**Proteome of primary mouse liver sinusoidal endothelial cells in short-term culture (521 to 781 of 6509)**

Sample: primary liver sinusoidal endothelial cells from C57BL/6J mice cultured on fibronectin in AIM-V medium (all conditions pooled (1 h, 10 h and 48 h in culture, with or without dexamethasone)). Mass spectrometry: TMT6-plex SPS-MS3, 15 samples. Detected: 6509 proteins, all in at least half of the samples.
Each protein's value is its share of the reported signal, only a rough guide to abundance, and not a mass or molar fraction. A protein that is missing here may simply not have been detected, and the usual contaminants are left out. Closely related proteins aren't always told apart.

Prrc2c, Protein PRRC2C	0.042%
Dync1i2, Cytoplasmic dynein 1 intermediate chain 2	0.042%
Hspa12b, Heat shock 70 kDa protein 12B	0.042%
Idh3a, Isocitrate dehydrogenase [NAD] subunit alpha, mitochondrial	0.041%
Kpnb1, Importin subunit beta-1	0.041%
Hmgcs2, Hydroxymethylglutaryl-CoA synthase, mitochondrial	0.041%
Dlat, Dihydrolipoyllysine-residue acetyltransferase component of pyruvate dehydrogenase complex, mitochondrial	0.041%
Rps17, Small ribosomal subunit protein eS17	0.041%
Exoc7, Exocyst complex component 7	0.041%
Tpi1, Triosephosphate isomerase	0.041%
Mup18/Mup6/Mup11, Major urinary protein 18	0.041%
Eif5b, Eukaryotic translation initiation factor 5B	0.041%
Hsph1, Heat shock protein 105 kDa	0.041%
Coro7, Coronin-7	0.041%
Inpp5a, Inositol polyphosphate-5-phosphatase A	0.041%
Dhx15, ATP-dependent RNA helicase DHX15	0.041%
Acin1, Apoptotic chromatin condensation inducer in the nucleus	0.041%
Adss2, Adenylosuccinate synthetase isozyme 2	0.041%
Pdia6, Protein disulfide-isomerase A6	0.041%
Prep, Prolyl endopeptidase	0.041%
Nqo1, NAD(P)H dehydrogenase [quinone] 1	0.041%
Cyp20a1, Cytochrome P450 20A1	0.04%
Hmgn2, Non-histone chromosomal protein HMG-17	0.04%
Ptprb, Receptor-type tyrosine-protein phosphatase beta	0.04%
Ddah1, N(G),N(G)-dimethylarginine dimethylaminohydrolase 1	0.04%
Rab14, Ras-related protein Rab-14	0.04%
Arhgef1, Rho guanine nucleotide exchange factor 1	0.04%
Kars1, Lysine--tRNA ligase	0.04%
Tgtp1/Tgtp2, T-cell-specific guanine nucleotide triphosphate-binding protein 1	0.04%
Erlin2, Erlin-2	0.04%
Eml1, Echinoderm microtubule-associated protein-like 1	0.04%
Sf3b2, Splicing factor 3B subunit 2	0.04%
Nos3, Nitric oxide synthase 3	0.04%
Ehhadh, Peroxisomal bifunctional enzyme	0.04%
Crk, Adapter molecule crk	0.04%
Pcbp1, Poly(rC)-binding protein 1	0.04%
Api5, Apoptosis inhibitor 5	0.04%
Ddx46, Probable ATP-dependent RNA helicase DDX46	0.04%
Capn1, Calpain-1 catalytic subunit	0.04%
Atp5pd, ATP synthase peripheral stalk subunit d, mitochondrial	0.04%
Arsb, Arylsulfatase B	0.04%
Actn1, Alpha-actinin-1	0.039%
Park7, Parkinson disease protein 7 homolog	0.039%
Rplp2, Large ribosomal subunit protein P2	0.039%
Parvb, Beta-parvin	0.039%
Glod4, Glyoxalase domain-containing protein 4	0.039%
Syncrip, Heterogeneous nuclear ribonucleoprotein Q	0.039%
Fth1, Ferritin heavy chain	0.039%
Ddx17, Probable ATP-dependent RNA helicase DDX17	0.039%
Pabpc1, Polyadenylate-binding protein 1	0.039%
Cndp2, Cytosolic non-specific dipeptidase	0.039%
Pebp1, Phosphatidylethanolamine-binding protein 1	0.039%
RTRAF, RNA transcription, translation and transport factor protein	0.039%
Adar, Double-stranded RNA-specific adenosine deaminase	0.039%
St13, Hsc70-interacting protein	0.039%
Rpl36a, Large ribosomal subunit protein eL42	0.039%
Pc, Pyruvate carboxylase, mitochondrial	0.039%
Hnrnpul2, Heterogeneous nuclear ribonucleoprotein U-like protein 2	0.039%
Rhoa, Transforming protein RhoA	0.038%
Rac1/Rac3, Ras-related C3 botulinum toxin substrate 1	0.038%
Got1, Aspartate aminotransferase, cytoplasmic	0.038%
Aars1, Alanine--tRNA ligase, cytoplasmic	0.038%
Dbnl, Drebrin-like protein	0.038%
Shroom2, Protein Shroom2	0.038%
H1-2, Histone H1.2	0.038%
Lgals3bp, Galectin-3-binding protein	0.038%
Ccdc22, Coiled-coil domain-containing protein 22	0.038%
Nans, N-acetylneuraminate-9-phosphate synthase	0.038%
Peak1, Inactive tyrosine-protein kinase PEAK1	0.038%
Sh3gl1, Endophilin-A2	0.038%
Arhgap17, Rho GTPase-activating protein 17	0.038%
Cars1, Cysteine--tRNA ligase, cytoplasmic	0.038%
Afdn, Afadin	0.038%
Ap1g1, AP-1 complex subunit gamma-1	0.038%
Tpt1, Translationally-controlled tumor protein	0.038%
Aco1, Cytoplasmic aconitate hydratase	0.038%
Hprt1, Hypoxanthine-guanine phosphoribosyltransferase	0.038%
Man2a1, Alpha-mannosidase 2	0.038%
Nup93, Nuclear pore complex protein Nup93	0.037%
Etfb, Electron transfer flavoprotein subunit beta	0.037%
Huwe1, E3 ubiquitin-protein ligase HUWE1	0.037%
Fasn, Fatty acid synthase	0.037%
Eif3l, Eukaryotic translation initiation factor 3 subunit L	0.037%
Hp1bp3, Heterochromatin protein 1-binding protein 3	0.037%
Mat2a, S-adenosylmethionine synthase isoform type-2	0.037%
Lrpap1, Alpha-2-macroglobulin receptor-associated protein	0.037%
Parp14, Protein mono-ADP-ribosyltransferase PARP14	0.037%
Ube2n, Ubiquitin-conjugating enzyme E2 N	0.037%
Tns2, Tensin-2	0.037%
Ppid, Peptidyl-prolyl cis-trans isomerase D	0.037%
Xpo1, Exportin-1	0.037%
Ndufs1, NADH-ubiquinone oxidoreductase 75 kDa subunit, mitochondrial	0.037%
Fkbp15, FK506-binding protein 15	0.037%
Acsl1, Long-chain-fatty-acid--CoA ligase 1	0.037%
Ifitm3, Interferon-induced transmembrane protein 3	0.037%
Ppp2ca, Serine/threonine-protein phosphatase 2A catalytic subunit alpha isoform	0.037%
Csad, Cysteine sulfinic acid decarboxylase	0.037%
Rps6, Small ribosomal subunit protein eS6	0.037%
Arhgap31, Rho GTPase-activating protein 31	0.037%
Strap, Serine-threonine kinase receptor-associated protein	0.037%
Rpl4, Large ribosomal subunit protein uL4	0.036%
Ppp1r12a, Protein phosphatase 1 regulatory subunit 12A	0.036%
Slc25a12, Electrogenic aspartate/glutamate antiporter SLC25A12, mitochondrial	0.036%
Prdx5, Peroxiredoxin-5, mitochondrial	0.036%
Tpm4, Tropomyosin alpha-4 chain	0.036%
Me2, NAD-dependent malic enzyme, mitochondrial	0.036%
Sf3b3, Splicing factor 3B subunit 3	0.036%
Ephx1, Epoxide hydrolase 1	0.036%
Hcfc1, Host cell factor 1	0.036%
Hnrnpul1, Heterogeneous nuclear ribonucleoprotein U-like protein 1	0.036%
Mcam, Cell surface glycoprotein MUC18	0.036%
Golgb1, Golgin B1	0.036%
Hnrnpab, Heterogeneous nuclear ribonucleoprotein A/B	0.036%
Rps12, Small ribosomal subunit protein eS12	0.036%
Dnaja2, DnaJ homolog subfamily A member 2	0.036%
Lap3, Cytosol aminopeptidase	0.036%
Ppa1, Inorganic pyrophosphatase	0.036%
Pecam1, Platelet endothelial cell adhesion molecule	0.036%
Rpl7, Large ribosomal subunit protein uL30	0.036%
Flii, Protein flightless-1 homolog	0.036%
Ctsl, Procathepsin L	0.036%
Rsu1, Ras suppressor protein 1	0.035%
Stx2, Syntaxin-2	0.035%
Sec23a, Protein transport protein Sec23A	0.035%
Cavin1, Caveolae-associated protein 1	0.035%
Vps26a, Vacuolar protein sorting-associated protein 26A	0.035%
Dld, Dihydrolipoyl dehydrogenase, mitochondrial	0.035%
Cse1l, Exportin-2	0.035%
Rpl3, Large ribosomal subunit protein uL3	0.035%
Rps5, Small ribosomal subunit protein uS7	0.035%
Washc2, WASH complex subunit 2	0.035%
Eml4, Echinoderm microtubule-associated protein-like 4	0.035%
Vdac3, Non-selective voltage-gated ion channel VDAC3	0.035%
Fmnl2, Formin-like protein 2	0.035%
Rpl17, Large ribosomal subunit protein uL22	0.035%
Psma6, Proteasome subunit alpha type-6	0.035%
Upp1, Uridine phosphorylase 1	0.035%
Rpl31, Large ribosomal subunit protein eL31	0.035%
Rab5c, Ras-related protein Rab-5C	0.035%
Rps11, Small ribosomal subunit protein uS17	0.035%
Hsd17b4, Peroxisomal multifunctional enzyme type 2	0.035%
Casp8, Caspase-8	0.035%
Rps8, Small ribosomal subunit protein eS8	0.035%
Ddx39b, Spliceosome RNA helicase Ddx39b	0.035%
Gars1, Glycine--tRNA ligase	0.035%
Tcof1, Treacle protein	0.035%
Naa15, N-alpha-acetyltransferase 15, NatA auxiliary subunit	0.034%
Mtap, S-methyl-5'-thioadenosine phosphorylase	0.034%
Rsad2, S-adenosylmethionine-dependent nucleotide dehydratase RSAD2	0.034%
Lbr, Delta(14)-sterol reductase LBR	0.034%
Scarb2, Lysosome membrane protein 2	0.034%
Rock1, Rho-associated protein kinase 1	0.034%
Pacsin2, Protein kinase C and casein kinase substrate in neurons protein 2	0.034%
Hars1, Histidine--tRNA ligase, cytoplasmic	0.034%
Rpl35a, Large ribosomal subunit protein eL33	0.034%
Smarcc2, SWI/SNF complex subunit SMARCC2	0.034%
Glo1, Lactoylglutathione lyase	0.034%
Gnb1, Guanine nucleotide-binding protein G(I)/G(S)/G(T) subunit beta-1	0.034%
Fubp1, Far upstream element-binding protein 1	0.034%
Rpl15, Large ribosomal subunit protein eL15	0.034%
Ptpn23, Tyrosine-protein phosphatase non-receptor type 23	0.034%
Pfkl, ATP-dependent 6-phosphofructokinase, liver type	0.034%
Parva, Alpha-parvin	0.034%
Exoc8, Exocyst complex component 8	0.034%
Txnrd1, Thioredoxin reductase 1, cytoplasmic	0.034%
Sh3glb2, Endophilin-B2	0.034%
Slc25a24, Mitochondrial adenyl nucleotide antiporter SLC25A24	0.034%
Serpinb9, Leukocyte elastase inhibitor	0.034%
Phb2, Prohibitin-2	0.034%
Eif4g2, Eukaryotic translation initiation factor 4 gamma 2	0.034%
Clec4g, C-type lectin domain family 4 member G	0.034%
Prdx6, Peroxiredoxin-6	0.034%
Hmox2, Heme oxygenase 2	0.034%
Mapk12, Mitogen-activated protein kinase 12	0.034%
Mecp2, Methyl-CpG-binding protein 2	0.033%
Psmb8, Proteasome subunit beta type-8	0.033%
Atp5pb, ATP synthase peripheral stalk subunit b, mitochondrial	0.033%
Ruvbl2, RuvB-like 2	0.033%
Psma3, Proteasome subunit alpha type-3	0.033%
Rbm14, RNA-binding protein 14	0.033%
Vapa, Vesicle-associated membrane protein-associated protein A	0.033%
Tmpo, Lamina-associated polypeptide 2, isoforms alpha/zeta	0.033%
Rpl27a, Large ribosomal subunit protein uL15	0.033%
Fcho2, F-BAR domain only protein 2	0.033%
Tmed9, Transmembrane emp24 domain-containing protein 9	0.033%
Camk2d, Calcium/calmodulin-dependent protein kinase type II subunit delta	0.033%
Anxa4, Annexin A4	0.033%
Pfdn1, Prefoldin subunit 1	0.033%
Pml, Protein PML	0.033%
Rab6a, Ras-related protein Rab-6A	0.033%
Cnp, 2',3'-cyclic-nucleotide 3'-phosphodiesterase	0.033%
Pald1, Paladin	0.033%
Zyx, Zyxin	0.033%
Exoc1, Exocyst complex component 1	0.033%
Hgs, Hepatocyte growth factor-regulated tyrosine kinase substrate	0.033%
Ubr4, E3 ubiquitin-protein ligase UBR4	0.033%
Impdh2, Inosine-5'-monophosphate dehydrogenase 2	0.033%
Cltb, Clathrin light chain B	0.033%
Esyt1, Extended synaptotagmin-1	0.032%
Stat5b, Signal transducer and activator of transcription 5B	0.032%
Ehd4, EH domain-containing protein 4	0.032%
Snrpa, U1 small nuclear ribonucleoprotein A	0.032%
Rbbp7, Histone-binding protein RBBP7	0.032%
Gusb, Beta-glucuronidase	0.032%
Tm9sf2, Transmembrane 9 superfamily member 2	0.032%
Gna13, Guanine nucleotide-binding protein subunit alpha-13	0.032%
Krt8, Keratin, type II cytoskeletal 8	0.032%
Ugp2, UTP--glucose-1-phosphate uridylyltransferase	0.032%
Psmd3, 26S proteasome non-ATPase regulatory subunit 3	0.032%
Rpl9, Large ribosomal subunit protein uL6	0.032%
Osbp, Oxysterol-binding protein 1	0.032%
Numb, Protein numb homolog	0.032%
Dnajc8, DnaJ homolog subfamily C member 8	0.032%
Capza2, F-actin-capping protein subunit alpha-2	0.032%
Lyn, Tyrosine-protein kinase Lyn	0.032%
Itgav, Integrin alpha-V	0.032%
Sugt1, Protein SGT1 homolog	0.032%
Snx12, Sorting nexin-12	0.032%
Hnrnpll, Heterogeneous nuclear ribonucleoprotein L-like	0.032%
Sfn, 14-3-3 protein sigma	0.032%
Gbp7, Guanylate-binding protein 7	0.032%
Q91V76, Ester hydrolase C11orf54 homolog	0.032%
Psma5, Proteasome subunit alpha type-5	0.032%
Erc1, ELKS/Rab6-interacting/CAST family member 1	0.032%
Rab18, Ras-related protein Rab-18	0.032%
Upf1, Regulator of nonsense transcripts 1	0.032%
Plin2, Perilipin-2	0.031%
Snrpd2, Small nuclear ribonucleoprotein Sm D2	0.031%
Matr3, Matrin-3	0.031%
Itpr2, Inositol 1,4,5-trisphosphate-gated calcium channel ITPR2	0.031%
Tars1, Threonine--tRNA ligase 1, cytoplasmic	0.031%
Hnrnpf, Heterogeneous nuclear ribonucleoprotein F	0.031%
Dock6, Dedicator of cytokinesis protein 6	0.031%
Qdpr, Dihydropteridine reductase	0.031%
Gapvd1, GTPase-activating protein and VPS9 domain-containing protein 1	0.031%
Lima1, LIM domain and actin-binding protein 1	0.031%
Exoc2, Exocyst complex component 2	0.031%
Nrdc, Nardilysin	0.031%
Cdc37, Hsp90 co-chaperone Cdc37	0.031%
B2m, Beta-2-microglobulin	0.031%
Aldh3a2, Aldehyde dehydrogenase family 3 member A2	0.031%
Npm1, Nucleophosmin	0.031%
Kank2, KN motif and ankyrin repeat domain-containing protein 2	0.031%
Arrb2, Beta-arrestin-2	0.031%
Gsto1, Glutathione S-transferase omega-1	0.031%
Tmx3, Protein disulfide-isomerase TMX3	0.031%
Myo1d, Unconventional myosin-Id	0.031%
Rab10, Ras-related protein Rab-10	0.031%
Exoc5, Exocyst complex component 5	0.031%
Cox4i1, Cytochrome c oxidase subunit 4 isoform 1, mitochondrial	0.031%
S100a13, Protein S100-A13	0.031%
Tnks1bp1, 182 kDa tankyrase-1-binding protein	0.031%
Safb, Scaffold attachment factor B1	0.031%
Cd36, Platelet glycoprotein 4	0.031%
Ces2g, Carboxylic ester hydrolase	0.031%
Qars1, Glutamine--tRNA ligase	0.031%
Atp1b3, Sodium/potassium-transporting ATPase subunit beta-3	0.031%
Aldh1l1, Cytosolic 10-formyltetrahydrofolate dehydrogenase	0.031%
Psmc3, 26S proteasome regulatory subunit 6A	0.031%
Sri, Sorcin	0.031%
Itgb3, Integrin beta-3	0.031%